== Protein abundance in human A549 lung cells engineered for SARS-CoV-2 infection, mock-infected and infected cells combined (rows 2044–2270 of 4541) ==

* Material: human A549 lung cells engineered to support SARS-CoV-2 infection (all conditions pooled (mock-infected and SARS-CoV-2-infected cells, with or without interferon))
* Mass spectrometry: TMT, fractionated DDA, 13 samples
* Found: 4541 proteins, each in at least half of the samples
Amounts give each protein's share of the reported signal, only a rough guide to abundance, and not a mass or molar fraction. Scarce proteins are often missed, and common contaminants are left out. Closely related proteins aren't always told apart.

Surfeit locus protein 6 (SURF6) [O75683]: 76 ppm; Cell death regulator Aven (AVEN) [Q9NQS1]: 76 ppm; Protein LZIC (LZIC) [Q8WZA0]: 76 ppm; cAMP-regulated phosphoprotein 19 (ARPP19) [P56211]: 76 ppm; Probable ATP-dependent RNA helicase DDX41 (DDX41) [Q9UJV9]: 76 ppm; CDKN2AIP N-terminal-like protein (CDKN2AIPNL) [Q96HQ2]: 76 ppm; Nucleolar protein 14 (NOP14) [P78316]: 76 ppm; Cyclin-dependent kinase 12 (CDK12) [Q9NYV4]: 76 ppm; Na(+)/H(+) exchange regulatory cofactor NHE-RF2 (NHERF2) [Q15599]: 76 ppm; mRNA cap guanine-N(7) methyltransferase (RNMT) [O43148]: 76 ppm; Probable ATP-dependent RNA helicase DDX10 (DDX10) [Q13206]: 75 ppm; Guanosine-3',5'-bis(diphosphate) 3'-pyrophosphohydrolase MESH1 (HDDC3) [Q8N4P3]: 75 ppm; SWI/SNF-related matrix-associated actin-dependent regulator of chromatin subfamily E member 1 (SMARCE1) [Q969G3]: 75 ppm; Cullin-1 (CUL1) [Q13616]: 75 ppm; Large neutral amino acids transporter small subunit 1 (SLC7A5) [Q01650]: 75 ppm; Chromosome alignment-maintaining phosphoprotein 1 (CHAMP1) [Q96JM3]: 75 ppm; Tubulin gamma-1 chain (TUBG1/TUBG2) [P23258]: 75 ppm; Anoctamin-6 (ANO6) [Q4KMQ2]: 75 ppm; Dihydropteridine reductase (QDPR) [P09417]: 75 ppm; Glycogenin-1 (GYG1) [P46976]: 75 ppm.
ATP synthase F(0) complex subunit k, mitochondrial (ATP5MK) [Q96IX5]: 75 ppm; High mobility group nucleosome-binding domain-containing protein 4 (HMGN4) [O00479]: 75 ppm; Sideroflexin-3 (SFXN3) [Q9BWM7]: 75 ppm; Sphingosine-1-phosphate lyase 1 (SGPL1) [O95470]: 74 ppm; Stromal interaction molecule 1 (STIM1) [Q13586]: 74 ppm; La-related protein 4B (LARP4B) [Q92615]: 74 ppm; CDK5 regulatory subunit-associated protein 3 (CDK5RAP3) [Q96JB5]: 74 ppm; Phosphatidylinositol transfer protein beta isoform (PITPNB) [P48739]: 74 ppm; Multifunctional procollagen lysine hydroxylase and glycosyltransferase LH3 (PLOD3) [O60568]: 74 ppm; Phosphoenolpyruvate carboxykinase [GTP], mitochondrial (PCK2) [Q16822]: 74 ppm; Ataxin-10 (ATXN10) [Q9UBB4]: 74 ppm; Dual specificity protein phosphatase 23 (DUSP23) [Q9BVJ7]: 74 ppm; RNA polymerase-associated protein RTF1 homolog (RTF1) [Q92541]: 74 ppm; Peroxisomal acyl-coenzyme A oxidase 1 (ACOX1) [Q15067]: 73 ppm; Haloacid dehalogenase-like hydrolase domain-containing 5 (HDHD5) [Q9BXW7]: 73 ppm; Acyl-protein thioesterase 2 (LYPLA2) [O95372]: 73 ppm; Ribosomal RNA small subunit methyltransferase NEP1 (EMG1) [Q92979]: 73 ppm; Guanine nucleotide-binding protein G(s) subunit alpha isoforms XLas (GNAS) [Q5JWF2]: 73 ppm; Translation initiation factor eIF2B subunit gamma (EIF2B3) [Q9NR50]: 73 ppm; Transcriptional regulator ATRX (ATRX) [P46100]: 73 ppm.
Histone acetyltransferase type B catalytic subunit (HAT1) [O14929]: 73 ppm; DnaJ homolog subfamily B member 4 (DNAJB4) [Q9UDY4]: 73 ppm; Formin-binding protein 4 (FNBP4) [Q8N3X1]: 73 ppm; Partitioning defective 3 homolog (PARD3) [Q8TEW0]: 73 ppm; Proteasome subunit beta type-8 (PSMB8) [P28062]: 73 ppm; E3 ubiquitin-protein ligase TRIP12 (TRIP12) [Q14669]: 73 ppm; Polypyrimidine tract-binding protein 3 (PTBP3) [O95758]: 73 ppm; Small ribosomal subunit protein eS27 (RPS27) [P42677]: 73 ppm; Serine/threonine-protein phosphatase 6 regulatory subunit 3 (PPP6R3) [Q5H9R7]: 73 ppm; Lipid droplet-regulating VLDL assembly factor AUP1 (AUP1) [Q9Y679]: 73 ppm; Retinol dehydrogenase 11 (RDH11) [Q8TC12]: 73 ppm; Golgin subfamily A member 2 (GOLGA2) [Q08379]: 73 ppm; Nck-associated protein 1 (NCKAP1) [Q9Y2A7]: 73 ppm; Protein phosphatase 1 regulatory subunit 7 (PPP1R7) [Q15435]: 73 ppm; Kinesin-like protein KIF11 (KIF11) [P52732]: 73 ppm; Partner of Y14 and mago (PYM1) [Q9BRP8]: 73 ppm; Rap1 GTPase-GDP dissociation stimulator 1 (RAP1GDS1) [P52306]: 73 ppm; Nucleosome-remodeling factor subunit BPTF (BPTF) [Q12830]: 72 ppm; Nicastrin (NCSTN) [Q92542]: 72 ppm; Nucleolar GTP-binding protein 2 (GNL2) [Q13823]: 72 ppm.
Ras-related protein Rab-5A (RAB5A) [P20339]: 72 ppm; Peptidyl-prolyl cis-trans isomerase-like 3 (PPIL3) [Q9H2H8]: 72 ppm; Adhesion G protein-coupled receptor E5 (ADGRE5) [P48960]: 72 ppm; Alpha-parvin (PARVA) [Q9NVD7]: 72 ppm; Cytochrome c (CYCS) [P99999]: 72 ppm; Ribonucleases P/MRP protein subunit POP1 (POP1) [Q99575]: 72 ppm; Core histone macro-H2A.2 (MACROH2A2) [Q9P0M6]: 72 ppm; Nuclear pore complex protein Nup50 (NUP50) [Q9UKX7]: 72 ppm; Beta-2-syntrophin (SNTB2) [Q13425]: 72 ppm; SH2 domain-containing protein 4A (SH2D4A) [Q9H788]: 72 ppm; Ragulator complex protein LAMTOR1 (LAMTOR1) [Q6IAA8]: 72 ppm; NADH dehydrogenase [ubiquinone] 1 beta subcomplex subunit 4 (NDUFB4) [O95168]: 72 ppm; Centrosomal protein of 170 kDa (CEP170) [Q5SW79]: 72 ppm; Probable ATP-dependent RNA helicase DDX47 (DDX47) [Q9H0S4]: 72 ppm; Double-strand-break repair protein rad21 homolog (RAD21) [O60216]: 72 ppm; Oxidized purine nucleoside triphosphate hydrolase (NUDT1) [P36639]: 72 ppm; Serine/threonine-protein kinase 3 (STK3) [Q13188]: 72 ppm; Splicing factor 3B subunit 5 (SF3B5) [Q9BWJ5]: 72 ppm; Carbamoyl-phosphate synthase [ammonia], mitochondrial (CPS1) [P31327]: 72 ppm; Putative E3 ubiquitin-protein ligase UBR7 (UBR7) [Q8N806]: 71 ppm.
Zinc finger CCCH domain-containing protein 14 (ZC3H14) [Q6PJT7]: 71 ppm; CCR4-NOT transcription complex subunit 3 (CNOT3) [O75175]: 71 ppm; Enoyl-CoA delta isomerase 2 (ECI2) [O75521]: 71 ppm; Probable ATP-dependent RNA helicase DHX37 (DHX37) [Q8IY37]: 71 ppm; Rho-associated protein kinase 1 (ROCK1) [Q13464]: 71 ppm; 2-iminobutanoate/2-iminopropanoate deaminase (RIDA) [P52758]: 71 ppm; Nucleolar protein 16 (NOP16) [Q9Y3C1]: 71 ppm; Metaxin-1 (MTX1) [Q13505]: 71 ppm; Peptidyl-prolyl cis-trans isomerase FKBP5 (FKBP5) [Q13451]: 71 ppm; Putative RNA-binding protein Luc7-like 1 (LUC7L) [Q9NQ29]: 71 ppm; Neuroplastin (NPTN) [Q9Y639]: 71 ppm; Protein Smaug homolog 2 (SAMD4B) [Q5PRF9]: 71 ppm; U6 snRNA-associated Sm-like protein LSm6 (LSM6) [P62312]: 71 ppm; N-acetyltaurine hydrolase (PTER) [Q96BW5]: 71 ppm; RNA polymerase-associated protein CTR9 homolog (CTR9) [Q6PD62]: 70 ppm; Exosome complex component RRP43 (EXOSC8) [Q96B26]: 70 ppm; Microtubule-associated tumor suppressor 1 (MTUS1) [Q9ULD2]: 70 ppm; Transforming acidic coiled-coil-containing protein 2 (TACC2) [O95359]: 70 ppm; Actin-related protein 2/3 complex subunit 3 (ARPC3) [O15145]: 70 ppm; Double-stranded RNA-binding protein Staufen homolog 2 (STAU2) [Q9NUL3]: 70 ppm.
PALM2-AKAP2 fusion protein (PALM2AKAP2) [Q9Y2D5]: 70 ppm; Aspartate--tRNA ligase, mitochondrial (DARS2) [Q6PI48]: 70 ppm; 5'-AMP-activated protein kinase catalytic subunit alpha-1 (PRKAA1) [Q13131]: 70 ppm; Nucleolar protein 6 (NOL6) [Q9H6R4]: 70 ppm; Importin subunit alpha-7 (KPNA6) [O60684]: 70 ppm; Methylthioribose-1-phosphate isomerase (MRI1) [Q9BV20]: 70 ppm; Exosome complex component RRP42 (EXOSC7) [Q15024]: 70 ppm; Prefoldin subunit 6 (PFDN6) [O15212]: 70 ppm; Calcineurin B homologous protein 1 (CHP1) [Q99653]: 70 ppm; Protein NDRG1 (NDRG1) [Q92597]: 70 ppm; Polyadenylate-binding protein-interacting protein 2 (PAIP2) [Q9BPZ3]: 70 ppm; Probable ribosome biogenesis protein RLP24 (RSL24D1) [Q9UHA3]: 69 ppm; Ribosomal biogenesis protein LAS1L (LAS1L) [Q9Y4W2]: 69 ppm; G patch domain-containing protein 4 (GPATCH4) [Q5T3I0]: 69 ppm; Dynein axonemal assembly factor 5 (DNAAF5) [Q86Y56]: 69 ppm; Pyrroline-5-carboxylate reductase 3 (PYCR3) [Q53H96]: 69 ppm; Alpha-2-macroglobulin receptor-associated protein (LRPAP1) [P30533]: 69 ppm; Eukaryotic peptide chain release factor GTP-binding subunit ERF3B (GSPT2) [Q8IYD1]: 69 ppm; DCN1-like protein 1 (DCUN1D1) [Q96GG9]: 69 ppm; Poly(A)-specific ribonuclease PARN (PARN) [O95453]: 69 ppm.
Small COPII coat GTPase SAR1A (SAR1A) [Q9NR31]: 69 ppm; Exportin-5 (XPO5) [Q9HAV4]: 69 ppm; Transmembrane emp24 domain-containing protein 7 (TMED7) [Q9Y3B3]: 69 ppm; SNARE-associated protein Snapin (SNAPIN) [O95295]: 69 ppm; Histone-lysine N-methyltransferase NSD2 (NSD2) [O96028]: 69 ppm; Prostaglandin reductase 2 (PTGR2) [Q8N8N7]: 69 ppm; Protein DDI1 homolog 2 (DDI2) [Q5TDH0]: 69 ppm; Pleiotropic regulator 1 (PLRG1) [O43660]: 69 ppm; EH domain-binding protein 1-like protein 1 (EHBP1L1) [Q8N3D4]: 69 ppm; Large ribosomal subunit protein mL46 (MRPL46) [Q9H2W6]: 69 ppm; Protein KRI1 homolog (KRI1) [Q8N9T8]: 69 ppm; ER membrane protein complex subunit 8 (EMC8) [O43402]: 68 ppm; NHL repeat-containing protein 2 (NHLRC2) [Q8NBF2]: 68 ppm; Tricarboxylate transport protein, mitochondrial (SLC25A1) [P53007]: 68 ppm; Spartin (SPART) [Q8N0X7]: 68 ppm; Kunitz-type protease inhibitor 2 (SPINT2) [O43291]: 68 ppm; ATP-dependent 6-phosphofructokinase, muscle type (PFKM) [P08237]: 68 ppm; ADP-ribosylation factor 6 (ARF6) [P62330]: 68 ppm; 2,4-dienoyl-CoA reductase [(3E)-enoyl-CoA-producing], mitochondrial (DECR1) [Q16698]: 68 ppm; Serine/threonine-protein phosphatase 2A catalytic subunit beta isoform (PPP2CB) [P62714]: 68 ppm.
Oligoribonuclease, mitochondrial (REXO2) [Q9Y3B8]: 68 ppm; FAS-associated death domain protein (FADD) [Q13158]: 68 ppm; Phosphomevalonate kinase (PMVK) [Q15126]: 67 ppm; Ras-related protein Rab-5B (RAB5B) [P61020]: 67 ppm; Apoptosis regulator BAX (BAX) [Q07812]: 67 ppm; RNA-binding protein 47 (RBM47) [A0AV96]: 67 ppm; Short/branched chain specific acyl-CoA dehydrogenase, mitochondrial (ACADSB) [P45954]: 67 ppm; Small ribosomal subunit protein uS12 (RPS23) [P62266]: 67 ppm; Ribonuclease P protein subunit p38 (RPP38) [P78345]: 67 ppm; PHD finger protein 14 (PHF14) [O94880]: 67 ppm; La-related protein 7 (LARP7) [Q4G0J3]: 67 ppm; DNA replication complex GINS protein PSF3 (GINS3) [Q9BRX5]: 67 ppm; Large ribosomal subunit protein mL41 (MRPL41) [Q8IXM3]: 67 ppm; Phospholipase A-2-activating protein (PLAA) [Q9Y263]: 67 ppm; SCY1-like protein 2 (SCYL2) [Q6P3W7]: 67 ppm; Ribosome biogenesis protein NOP53 (NOP53) [Q9NZM5]: 67 ppm; KN motif and ankyrin repeat domain-containing protein 2 (KANK2) [Q63ZY3]: 67 ppm; Mitochondrial-processing peptidase subunit beta (PMPCB) [O75439]: 67 ppm; ATP synthase subunit epsilon-like protein, mitochondrial (ATP5F1EP2/ATP5F1E) [Q5VTU8]: 67 ppm; Serine/threonine-protein kinase TAO3 (TAOK3) [Q9H2K8]: 67 ppm.
U3 small nucleolar RNA-interacting protein 2 (RRP9) [O43818]: 67 ppm; ORF7a protein (7a) [P0DTC7] from Severe acute respiratory syndrome coronavirus 2: 67 ppm; Microtubule-associated protein RP/EB family member 2 (MAPRE2) [Q15555]: 67 ppm; CDK-activating kinase assembly factor MAT1 (MNAT1) [P51948]: 67 ppm; Ribonucleoside-diphosphate reductase subunit M2 (RRM2) [P31350]: 67 ppm; Protein phosphatase 1A (PPM1A) [P35813]: 67 ppm; Transcriptional activator protein Pur-alpha (PURA) [Q00577]: 66 ppm; Actin-histidine N-methyltransferase (SETD3) [Q86TU7]: 66 ppm; Nuclear pore complex protein Nup85 (NUP85) [Q9BW27]: 66 ppm; Putative protein-lysine deacylase ABHD14B (ABHD14B) [Q96IU4]: 66 ppm; Serine hydrolase RBBP9 (RBBP9) [O75884]: 66 ppm; 1-phosphatidylinositol 4,5-bisphosphate phosphodiesterase beta-3 (PLCB3) [Q01970]: 66 ppm; Regulator of G-protein signaling 10 (RGS10) [O43665]: 66 ppm; DNA-directed RNA polymerase I subunit RPA49 (POLR1E) [Q9GZS1]: 66 ppm; Ubiquitin-fold modifier-conjugating enzyme 1 (UFC1) [Q9Y3C8]: 66 ppm; SH3 and PX domain-containing protein 2B (SH3PXD2B) [A1X283]: 66 ppm; Cytoplasmic 60S subunit biogenesis factor ZNF622 (ZNF622) [Q969S3]: 66 ppm; Microtubule-associated protein 1S (MAP1S) [Q66K74]: 66 ppm; Glycine cleavage system H protein, mitochondrial (GCSH) [P23434]: 66 ppm; Steroid receptor RNA activator 1 (SRA1) [Q9HD15]: 65 ppm.
Cyclin-dependent kinase 11B (CDK11B/CDK11A) [P21127]: 65 ppm; Small ribosomal subunit protein mS39 (PTCD3) [Q96EY7]: 65 ppm; Periodic tryptophan protein 2 homolog (PWP2) [Q15269]: 65 ppm; N-acetylgalactosaminyltransferase 7 (GALNT7) [Q86SF2]: 65 ppm; RNA-binding protein Musashi homolog 2 (MSI2) [Q96DH6]: 65 ppm; Retinoic acid-induced protein 3 (GPRC5A) [Q8NFJ5]: 65 ppm; Peptidyl-prolyl cis-trans isomerase H (PPIH) [O43447]: 65 ppm; EH domain-binding protein 1 (EHBP1) [Q8NDI1]: 65 ppm; Transcriptional repressor p66-alpha (GATAD2A) [Q86YP4]: 65 ppm; Nucleoplasmin-3 (NPM3) [O75607]: 65 ppm; Melanoma inhibitory activity protein 2 (MIA2) [Q96PC5]: 65 ppm; Serine/threonine-protein phosphatase 4 regulatory subunit 2 (PPP4R2) [Q9NY27]: 65 ppm; Condensin complex subunit 3 (NCAPG) [Q9BPX3]: 65 ppm; Transmembrane protein 43 (TMEM43) [Q9BTV4]: 65 ppm; Ubiquitin-like modifier-activating enzyme 5 (UBA5) [Q9GZZ9]: 64 ppm; Ester hydrolase C11orf54 (C11orf54) [Q9H0W9]: 64 ppm; Esterase OVCA2 (OVCA2) [Q8WZ82]: 64 ppm; Fibroblast growth factor 2 (FGF2) [P09038]: 64 ppm; Protein misato homolog 1 (MSTO1) [Q9BUK6]: 64 ppm; Vacuolar protein sorting-associated protein VTA1 homolog (VTA1) [Q9NP79]: 64 ppm.
Corrinoid adenosyltransferase MMAB (MMAB) [Q96EY8]: 64 ppm; Mitochondrial import inner membrane translocase subunit Tim8 A (TIMM8A) [O60220]: 64 ppm; Ras-related protein R-Ras (RRAS) [P10301]: 64 ppm; Protein transport protein Sec16A (SEC16A) [O15027]: 64 ppm; Beta-arrestin-1 (ARRB1) [P49407]: 64 ppm; Actin-binding LIM protein 1 (ABLIM1) [O14639]: 64 ppm; Endoplasmic reticulum membrane protein complex subunit 7 (EMC7) [Q9NPA0]: 64 ppm; Cation-dependent mannose-6-phosphate receptor (M6PR) [P20645]: 64 ppm; GDP-L-fucose synthase (GFUS) [Q13630]: 64 ppm; UDP-N-acetylglucosamine transferase subunit ALG13 (ALG13) [Q9NP73]: 64 ppm; Transformer-2 protein homolog alpha (TRA2A) [Q13595]: 64 ppm; N-terminal kinase-like protein (SCYL1) [Q96KG9]: 64 ppm; Rab3 GTPase-activating protein non-catalytic subunit (RAB3GAP2) [Q9H2M9]: 64 ppm; Sodium/potassium-transporting ATPase subunit beta-1 (ATP1B1) [P05026]: 64 ppm; Serine dehydratase-like (SDSL) [Q96GA7]: 64 ppm; Gamma-soluble NSF attachment protein (NAPG) [Q99747]: 63 ppm; Ras-related protein Rab-8A (RAB8A) [P61006]: 63 ppm; Protein O-mannosyl-transferase TMTC3 (TMTC3) [Q6ZXV5]: 63 ppm; MAP7 domain-containing protein 1 (MAP7D1) [Q3KQU3]: 63 ppm; HBS1-like protein (HBS1L) [Q9Y450]: 63 ppm.
RNA N(6)-adenosine-methyltransferase METTL16 (METTL16) [Q86W50]: 63 ppm; Nesprin-1 (SYNE1) [Q8NF91]: 63 ppm; Heme-binding protein 1 (HEBP1) [Q9NRV9]: 63 ppm; Cyclin-dependent kinase 2 (CDK2) [P24941]: 63 ppm; Protein PALS2 (PALS2) [Q9NZW5]: 63 ppm; Palmitoyl-protein thioesterase 1 (PPT1) [P50897]: 63 ppm; Ankyrin repeat and SOCS box protein 9 (ASB9) [Q96DX5]: 63 ppm.